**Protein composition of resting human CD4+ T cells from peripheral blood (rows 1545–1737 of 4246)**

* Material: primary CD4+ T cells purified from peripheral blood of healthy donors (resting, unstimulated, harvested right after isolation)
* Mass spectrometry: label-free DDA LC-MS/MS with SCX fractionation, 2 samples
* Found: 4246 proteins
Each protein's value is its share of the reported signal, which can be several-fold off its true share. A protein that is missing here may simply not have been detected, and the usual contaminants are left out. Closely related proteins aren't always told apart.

FKBP2_HUMANPeptidyl-prolylcis-transisome (Peptidyl-prolyl cis-trans isomerase FKBP2): 35 ppm; ACAP2_HUMANArf-GAPwithcoiled-coil (Arf-GAP with coiled-coil, ANK repeat and PH domain-containing protein 2): 35 ppm; PYM1_HUMANPartnerofY14andmago (Partner of Y14 and mago): 35 ppm; NEDD8: 35 ppm; OXLA_HUMANL-amino-acidoxidase (L-amino-acid oxidase): 35 ppm; K7EJ57 (Mitochondrial import receptor subunit TOM40 homolog): 35 ppm; SNX6_HUMANSortingnexin-6 (Sorting nexin-6): 35 ppm; STXB2_HUMANSyntaxin-bindingprotein2 (Syntaxin-binding protein 2): 35 ppm; CXCR4_HUMANC-X-Cchemokinereceptortype4 (C-X-C chemokine receptor type 4): 35 ppm; LC7L3_HUMANLuc7-likeprotein3 (Luc7-like protein 3): 35 ppm; SPCS3_HUMANSignalpeptidasecomplexsubunit (Signal peptidase complex subunit 3): 35 ppm.
CYB5B_HUMANCytochromeb5typeB (Cytochrome b5 type B): 35 ppm; HACD3_HUMANVery-long-chain(3R)-3-hydroxy (Very-long-chain (3R)-3-hydroxyacyl-CoA dehydratase 3): 35 ppm; CLCB_HUMANClathrinlightchainB (Clathrin light chain B): 35 ppm; MAP1S_HUMANMicrotubule-associatedprotein (Microtubule-associated protein 1S): 34 ppm; JUPI1_HUMANJupitermicrotubuleassociatedh (Jupiter microtubule associated homolog 1): 34 ppm; BAG6_HUMANLargeproline-richproteinBAG6 (Large proline-rich protein BAG6): 34 ppm; BRD4_HUMANBromodomain-containingprotein4 (Bromodomain-containing protein 4): 34 ppm; Gelsolin: 34 ppm; NU153_HUMANNuclearporecomplexproteinNup1 (Nuclear pore complex protein Nup153): 34 ppm; NDUA7_HUMANNADHdehydrogenase[ubiquinone] (NADH dehydrogenase [ubiquinone] 1 alpha subcomplex subunit 7): 34 ppm; PRKRA_HUMANInterferon-inducibledouble-st (Interferon-inducible double-stranded RNA-dependent protein kinase activator A): 34 ppm.
SP110_HUMANSp110nuclearbodyprotein (Sp110 nuclear body protein): 34 ppm; QCR7_HUMANCytochromeb-c1complexsubunit7 (Cytochrome b-c1 complex subunit 7): 34 ppm; CD3G_HUMANT-cellsurfaceglycoproteinCD3ga (T-cell surface glycoprotein CD3 gamma chain): 34 ppm; FUBP3_HUMANFarupstreamelement-bindingpro (Far upstream element-binding protein 3): 34 ppm; WDR44_HUMANWDrepeat-containingprotein44 (WD repeat-containing protein 44): 34 ppm; SNX9_HUMANSortingnexin-9 (Sorting nexin-9): 34 ppm; DDX60_HUMANProbableATP-dependentRNAhelic (Probable ATP-dependent RNA helicase DDX60): 34 ppm; RBM22_HUMANPre-mRNA-splicingfactorRBM22 (Pre-mRNA-splicing factor RBM22): 34 ppm; KDM2A_HUMANLysine-specificdemethylase2A (Lysine-specific demethylase 2A): 34 ppm; ISOC2_HUMANIsochorismatasedomain-contain (Isochorismatase domain-containing protein 2): 34 ppm; GRPE1_HUMANGrpEproteinhomolog1 (GrpE protein homolog 1, mitochondrial): 34 ppm.
CK5P3_HUMANCDK5regulatorysubunit-associa (CDK5 regulatory subunit-associated protein 3): 34 ppm; RASA2_HUMANRasGTPase-activatingprotein2 (Ras GTPase-activating protein 2): 34 ppm; CPSF1_HUMANCleavageandpolyadenylationspe (Cleavage and polyadenylation specificity factor subunit 1): 33 ppm; G3V4G9 (Galactose-1-phosphate uridylyltransferase): 33 ppm; TOM22_HUMANMitochondrialimportreceptorsu (Mitochondrial import receptor subunit TOM22 homolog): 33 ppm; PREP_HUMANPresequenceprotease (Presequence protease, mitochondrial): 33 ppm; RUFY1_HUMANRUNandFYVEdomain-containingpr (RUN and FYVE domain-containing protein 1): 33 ppm; CATC_HUMANDipeptidylpeptidase1 (Dipeptidyl peptidase 1): 33 ppm; CHCH2_HUMANCoiled-coil-helix-coiled-coil (Coiled-coil-helix-coiled-coil-helix domain-containing protein 2): 33 ppm; E2AK2_HUMANInterferon-induced (Interferon-induced, double-stranded RNA-activated protein kinase): 33 ppm; PDPR_HUMANPyruvatedehydrogenasephosphata (Pyruvate dehydrogenase phosphatase regulatory subunit, mitochondrial): 33 ppm.
CHSP1_HUMANCalcium-regulatedheat-stablep (Calcium-regulated heat-stable protein 1): 33 ppm; NRBP_HUMANNuclearreceptor-bindingprotein (Nuclear receptor-binding protein): 33 ppm; SC61B_HUMANProteintransportproteinSec61s (Protein transport protein Sec61 subunit beta): 33 ppm; NC2A_HUMANDr1-associatedcorepressor (Dr1-associated corepressor): 33 ppm; TMX4_HUMANThioredoxin-relatedtransmembra (Thioredoxin-related transmembrane protein 4): 33 ppm; NDUC2_HUMANNADHdehydrogenase[ubiquinone] (NADH dehydrogenase [ubiquinone] 1 subunit C2): 33 ppm; VP26A_HUMANVacuolarproteinsorting-associ (Vacuolar protein sorting-associated protein 26A): 33 ppm; NUP88_HUMANNuclearporecomplexproteinNup8 (Nuclear pore complex protein Nup88): 33 ppm; IPP2_HUMANProteinphosphataseinhibitor2 (Protein phosphatase inhibitor 2): 32 ppm; SYDM_HUMANAspartate--tRNAligase (Aspartate--tRNA ligase, mitochondrial): 32 ppm; ODBA_HUMAN2-oxoisovaleratedehydrogenases (2-oxoisovalerate dehydrogenase subunit alpha, mitochondrial): 32 ppm.
NXF1_HUMANNuclearRNAexportfactor1 (Nuclear RNA export factor 1): 32 ppm; UCHL5_HUMANUbiquitincarboxyl-terminalhyd (Ubiquitin carboxyl-terminal hydrolase isozyme L5): 32 ppm; RBM15_HUMANRNA-bindingprotein15 (RNA-binding protein 15): 32 ppm; NDUAC_HUMANNADHdehydrogenase[ubiquinone] (NADH dehydrogenase [ubiquinone] 1 alpha subcomplex subunit 12): 32 ppm; NU107_HUMANNuclearporecomplexproteinNup1 (Nuclear pore complex protein Nup107): 32 ppm; ARGL1_HUMANArginineandglutamate-richprot (Arginine and glutamate-rich protein 1): 32 ppm; ASC_HUMANApoptosis-associatedspeck-likep (Apoptosis-associated speck-like protein containing a CARD): 32 ppm; SRPRB_HUMANSignalrecognitionparticlerece (Signal recognition particle receptor subunit beta): 32 ppm; STT3B_HUMANDolichyl-diphosphooligosaccha (Dolichyl-diphosphooligosaccharide--protein glycosyltransferase subunit STT3B): 32 ppm; EBP2_HUMANProbablerRNA-processingprotein (Probable rRNA-processing protein EBP2): 32 ppm; CN37_HUMAN2 (2,3-cyclic-nucleotide 3-phosphodiesterase): 32 ppm.
NOL6_HUMANNucleolarprotein6 (Nucleolar protein 6): 32 ppm; CRYL1_HUMANLambda-crystallinhomolog (Lambda-crystallin homolog): 32 ppm; OCAD2_HUMANOCIAdomain-containingprotein2 (OCIA domain-containing protein 2): 31 ppm; VP26B_HUMANVacuolarproteinsorting-associ (Vacuolar protein sorting-associated protein 26B): 31 ppm; ARL8A_HUMANADP-ribosylationfactor-likepr (ADP-ribosylation factor-like protein 8A): 31 ppm; DHB4_HUMANPeroxisomalmultifunctionalenzy (Peroxisomal multifunctional enzyme type 2): 31 ppm; CPSF3_HUMANCleavageandpolyadenylationspe (Cleavage and polyadenylation specificity factor subunit 3): 31 ppm; DHX30_HUMANATP-dependentRNAhelicaseDHX30 (ATP-dependent RNA helicase DHX30): 31 ppm; MORC3_HUMANMORCfamilyCW-typezincfingerpr (MORC family CW-type zinc finger protein 3): 31 ppm; NDUS6_HUMANNADHdehydrogenase[ubiquinone] (NADH dehydrogenase [ubiquinone] iron-sulfur protein 6, mitochondrial): 31 ppm; CSK2B_HUMANCaseinkinaseIIsubunitbeta (Casein kinase II subunit beta): 31 ppm.
OSGEP_HUMANProbabletRNAN6-adenosinethreo (Probable tRNA N6-adenosine threonylcarbamoyltransferase): 31 ppm; MRP1_HUMANMultidrugresistance-associated (Multidrug resistance-associated protein 1): 31 ppm; TBL1R_HUMANF-box-like/WDrepeat-containin (F-box-like/WD repeat-containing protein TBL1XR1): 31 ppm; MT1X_HUMANMetallothionein-1X (Metallothionein-1X): 31 ppm; PPT1_HUMANPalmitoyl-proteinthioesterase1 (Palmitoyl-protein thioesterase 1): 31 ppm; SHLB1_HUMANEndophilin-B1 (Endophilin-B1): 31 ppm; UCHL3_HUMANUbiquitincarboxyl-terminalhyd (Ubiquitin carboxyl-terminal hydrolase isozyme L3): 31 ppm; DHPR_HUMANDihydropteridinereductase (Dihydropteridine reductase): 31 ppm; Azurocidin: 31 ppm; CATS_HUMANCathepsinS (Cathepsin S): 31 ppm; TRUA_HUMANtRNApseudouridinesynthaseA (tRNA pseudouridine synthase A): 31 ppm.
SP100_HUMANNuclearautoantigenSp-100 (Nuclear autoantigen Sp-100): 31 ppm; AKP13_HUMANA-kinaseanchorprotein13 (A-kinase anchor protein 13): 31 ppm; MCCB_HUMANMethylcrotonoyl-CoAcarboxylase (Methylcrotonoyl-CoA carboxylase beta chain, mitochondrial): 31 ppm; ZC3HF_HUMANZincfingerCCCHdomain-containi (Zinc finger CCCH domain-containing protein 15): 30 ppm; EIF2A_HUMANEukaryotictranslationinitiati (Eukaryotic translation initiation factor 2A): 30 ppm; TPD52_HUMANTumorproteinD52 (Tumor protein D52): 30 ppm; RPIA_HUMANRibose-5-phosphateisomerase (Ribose-5-phosphate isomerase): 30 ppm; GIT1_HUMANARFGTPase-activatingproteinGIT (ARF GTPase-activating protein GIT1): 30 ppm; HEXB_HUMANBeta-hexosaminidasesubunitbeta (Beta-hexosaminidase subunit beta): 30 ppm; PRP4B_HUMANSerine/threonine-proteinkinas (Serine/threonine-protein kinase PRP4 homolog): 30 ppm; GBP4_HUMANGuanylate-bindingprotein4 (Guanylate-binding protein 4): 30 ppm.
UFD1_HUMANUbiquitinrecognitionfactorinER (Ubiquitin recognition factor in ER-associated degradation protein 1): 30 ppm; MCAT_HUMANMitochondrialcarnitine/acylcar (Mitochondrial carnitine/acylcarnitine carrier protein): 30 ppm; HSDL2_HUMANHydroxysteroiddehydrogenase-l (Hydroxysteroid dehydrogenase-like protein 2): 30 ppm; WDR61_HUMANWDrepeat-containingprotein61 (WD repeat-containing protein 61): 30 ppm; PPIL1_HUMANPeptidyl-prolylcis-transisome (Peptidyl-prolyl cis-trans isomerase-like 1): 30 ppm; NPL4_HUMANNuclearproteinlocalizationprot (Nuclear protein localization protein 4 homolog): 30 ppm; YLPM1_HUMANYLPmotif-containingprotein1 (YLP motif-containing protein 1): 30 ppm; RING1_HUMANE3ubiquitin-proteinligaseRING (E3 ubiquitin-protein ligase RING1): 30 ppm; VMA5A_HUMANvonWillebrandfactorAdomain-co (von Willebrand factor A domain-containing protein 5A): 30 ppm, detected in 1 of 2; MK14_HUMANMitogen-activatedproteinkinase (Mitogen-activated protein kinase 14): 30 ppm; TPM2_HUMANTropomyosinbetachain (Tropomyosin beta chain): 30 ppm.
THOC2_HUMANTHOcomplexsubunit2 (THO complex subunit 2): 30 ppm; SAFB2_HUMANScaffoldattachmentfactorB2 (Scaffold attachment factor B2): 30 ppm; TACC3_HUMANTransformingacidiccoiled-coil (Transforming acidic coiled-coil-containing protein 3): 30 ppm; MGST3_HUMANMicrosomalglutathioneS-transf (Microsomal glutathione S-transferase 3): 30 ppm; PPWD1_HUMANPeptidylprolylisomerasedomain (Peptidylprolyl isomerase domain and WD repeat-containing protein 1): 30 ppm; AGO1_HUMANProteinargonaute-1 (Protein argonaute-1): 30 ppm; KS6A5_HUMANRibosomalproteinS6kinasealpha (Ribosomal protein S6 kinase alpha-5): 30 ppm; DAD1_HUMANDolichyl-diphosphooligosacchar (Dolichyl-diphosphooligosaccharide--protein glycosyltransferase subunit DAD1): 30 ppm; SSDH_HUMANSuccinate-semialdehydedehydrog (Succinate-semialdehyde dehydrogenase, mitochondrial): 29 ppm; SPF27_HUMANPre-mRNA-splicingfactorSPF27 (Pre-mRNA-splicing factor SPF27): 29 ppm; CRBG1_HUMANBeta/gammacrystallindomain-co (Beta/gamma crystallin domain-containing protein 1): 29 ppm.
RHG17_HUMANRhoGTPase-activatingprotein17 (Rho GTPase-activating protein 17): 29 ppm; ISOC1_HUMANIsochorismatasedomain-contain (Isochorismatase domain-containing protein 1): 29 ppm; FLI1_HUMANFriendleukemiaintegration1tran (Friend leukemia integration 1 transcription factor): 29 ppm; TFG_HUMANProteinTFG (Protein TFG): 29 ppm; FBX7_HUMANF-boxonlyprotein7 (F-box only protein 7): 29 ppm; PRPF3_HUMANU4/U6smallnuclearribonucleopr (U4/U6 small nuclear ribonucleoprotein Prp3): 29 ppm; RRP12_HUMANRRP12-likeprotein (RRP12-like protein): 29 ppm; RAB35_HUMANRas-relatedproteinRab-35 (Ras-related protein Rab-35): 29 ppm; KPCL_HUMANProteinkinaseCetatype (Protein kinase C eta type): 29 ppm; DDX27_HUMANProbableATP-dependentRNAhelic (Probable ATP-dependent RNA helicase DDX27): 29 ppm; ATPD_HUMANATPsynthasesubunitdelta (ATP synthase subunit delta, mitochondrial): 29 ppm.
DHB12_HUMANVery-long-chain3-oxoacyl-CoAr (Very-long-chain 3-oxoacyl-CoA reductase): 29 ppm; TE2IP_HUMANTelomericrepeat-bindingfactor (Telomeric repeat-binding factor 2-interacting protein 1): 29 ppm; Raftlin: 29 ppm; SUMO1_HUMANSmallubiquitin-relatedmodifie (Small ubiquitin-related modifier 1): 29 ppm; TM205_HUMANTransmembraneprotein205 (Transmembrane protein 205): 29 ppm; MYCB2_HUMANE3ubiquitin-proteinligaseMYCB (E3 ubiquitin-protein ligase MYCBP2): 29 ppm; MICA1_HUMAN[F-actin]-monooxygenaseMICAL1 ([F-actin]-monooxygenase MICAL1): 29 ppm; CREB1_HUMANCyclicAMP-responsiveelement-b (Cyclic AMP-responsive element-binding protein 1): 29 ppm; PNPT1_HUMANPolyribonucleotidenucleotidyl (Polyribonucleotide nucleotidyltransferase 1, mitochondrial): 29 ppm; PA1B3_HUMANPlatelet-activatingfactoracet (Platelet-activating factor acetylhydrolase IB subunit gamma): 29 ppm; RDH11_HUMANRetinoldehydrogenase11 (Retinol dehydrogenase 11): 29 ppm.
NLTP_HUMANNon-specificlipid-transferprot (Non-specific lipid-transfer protein): 29 ppm; I2BP2_HUMANInterferonregulatoryfactor2-b (Interferon regulatory factor 2-binding protein 2): 29 ppm; GABPA_HUMANGA-bindingproteinalphachain (GA-binding protein alpha chain): 28 ppm; Ankyrin-3: 28 ppm; RM12_HUMAN39SribosomalproteinL12 (39S ribosomal protein L12, mitochondrial): 28 ppm; UBP2L_HUMANUbiquitin-associatedprotein2- (Ubiquitin-associated protein 2-like): 28 ppm; VPS16_HUMANVacuolarproteinsorting-associ (Vacuolar protein sorting-associated protein 16 homolog): 28 ppm; RAP2B_HUMANRas-relatedproteinRap-2b (Ras-related protein Rap-2b): 28 ppm; TIM13_HUMANMitochondrialimportinnermembr (Mitochondrial import inner membrane translocase subunit Tim13): 28 ppm; GORS2_HUMANGolgireassembly-stackingprote (Golgi reassembly-stacking protein 2): 28 ppm; Leukosialin: 28 ppm.
PPCS_HUMANPhosphopantothenate--cysteinel (Phosphopantothenate--cysteine ligase): 28 ppm; THMS1_HUMANProteinTHEMIS (Protein THEMIS): 28 ppm; TFIP8_HUMANTumornecrosisfactoralpha-indu (Tumor necrosis factor alpha-induced protein 8): 28 ppm; ARHGB_HUMANRhoguaninenucleotideexchangef (Rho guanine nucleotide exchange factor 11): 28 ppm; TIM44_HUMANMitochondrialimportinnermembr (Mitochondrial import inner membrane translocase subunit TIM44): 28 ppm; OARD1_HUMANADP-riboseglycohydrolaseOARD1 (ADP-ribose glycohydrolase OARD1): 28 ppm; VAMP8_HUMANVesicle-associatedmembranepro (Vesicle-associated membrane protein 8): 28 ppm; EHD4_HUMANEHdomain-containingprotein4 (EH domain-containing protein 4): 28 ppm; CHM1B_HUMANChargedmultivesicularbodyprot (Charged multivesicular body protein 1b): 28 ppm; PNCB_HUMANNicotinatephosphoribosyltransf (Nicotinate phosphoribosyltransferase): 28 ppm; Basigin: 28 ppm.
ENOPH_HUMANEnolase-phosphataseE1 (Enolase-phosphatase E1): 28 ppm; BGLR_HUMANBeta-glucuronidase (Beta-glucuronidase): 28 ppm; EIF3J_HUMANEukaryotictranslationinitiati (Eukaryotic translation initiation factor 3 subunit J): 28 ppm; PFD3_HUMANPrefoldinsubunit3 (Prefoldin subunit 3): 28 ppm; PP1R8_HUMANNuclearinhibitorofproteinphos (Nuclear inhibitor of protein phosphatase 1): 28 ppm; SIPA1_HUMANSignal-inducedproliferation-a (Signal-induced proliferation-associated protein 1): 28 ppm; VATE1_HUMANV-typeprotonATPasesubunitE1 (V-type proton ATPase subunit E 1): 28 ppm; Cullin-2: 27 ppm; VRK1_HUMANSerine/threonine-proteinkinase (Serine/threonine-protein kinase VRK1): 27 ppm; DP13A_HUMANDCC-interactingprotein13-alph (DCC-interacting protein 13-alpha): 27 ppm; ACSF3_HUMANAcyl-CoAsynthetasefamilymembe (Acyl-CoA synthetase family member 3, mitochondrial): 27 ppm.
WDR36_HUMANWDrepeat-containingprotein36 (WD repeat-containing protein 36): 27 ppm; HBA_HUMANHemoglobinsubunitalpha (Hemoglobin subunit alpha): 27 ppm, detected in 1 of 2; YKT6_HUMANSynaptobrevinhomologYKT6 (Synaptobrevin homolog YKT6): 27 ppm; PLRKT_HUMANPlasminogenreceptor(KT) (Plasminogen receptor (KT)): 27 ppm; SAMD9_HUMANSterilealphamotifdomain-conta (Sterile alpha motif domain-containing protein 9): 27 ppm; ILK_HUMANIntegrin-linkedproteinkinase (Integrin-linked protein kinase): 27 ppm; UBA5_HUMANUbiquitin-likemodifier-activat (Ubiquitin-like modifier-activating enzyme 5): 27 ppm; UBE2K_HUMANUbiquitin-conjugatingenzymeE2 (Ubiquitin-conjugating enzyme E2 K): 27 ppm; DENR_HUMANDensity-regulatedprotein (Density-regulated protein): 27 ppm; SCAM2_HUMANSecretorycarrier-associatedme (Secretory carrier-associated membrane protein 2): 27 ppm; TRM6_HUMANtRNA(adenine(58)-N(1))-methylt (tRNA (adenine(58)-N(1))-methyltransferase non-catalytic subunit TRM6): 27 ppm.
MIC27_HUMANMICOScomplexsubunitMIC27 (MICOS complex subunit MIC27): 27 ppm; NIPS2_HUMANProteinNipSnaphomolog2 (Protein NipSnap homolog 2): 27 ppm; CHERP_HUMANCalciumhomeostasisendoplasmic (Calcium homeostasis endoplasmic reticulum protein): 27 ppm; SNX3_HUMANSortingnexin-3 (Sorting nexin-3): 27 ppm; EBP_HUMAN3-beta-hydroxysteroid-Delta(8) (3-beta-hydroxysteroid-Delta(8),Delta(7)-isomerase): 27 ppm; IDHC_HUMANIsocitratedehydrogenase[NADP]c (Isocitrate dehydrogenase): 27 ppm.